== col6a6 Collagen, type VI, alpha 4a in Danio rerio ==

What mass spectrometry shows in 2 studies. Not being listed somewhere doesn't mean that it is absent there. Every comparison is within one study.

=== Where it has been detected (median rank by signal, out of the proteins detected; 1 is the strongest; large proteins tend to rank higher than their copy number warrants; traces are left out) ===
larval trunk: no. 940 of 5700 (1 study)

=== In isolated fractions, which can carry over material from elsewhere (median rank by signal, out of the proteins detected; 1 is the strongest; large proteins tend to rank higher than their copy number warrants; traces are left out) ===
heart ventricle, decellularized extracellular matrix: no. 17 of 360 (1 study)
heart ventricle, half-decellularized extracellular matrix: no. 26 of 370 (1 study)

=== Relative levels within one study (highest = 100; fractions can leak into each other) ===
fractions of heart ventricle: decellularized extracellular matrix 100, half-decellularized extracellular matrix 44, whole 1

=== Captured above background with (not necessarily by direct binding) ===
fully decellularized vs native whole ventricles, in ventricles of adult zebrafish hearts: 310× (n=3)
half-decellularized vs native whole ventricles, in ventricles of adult zebrafish hearts: 230× (n=3)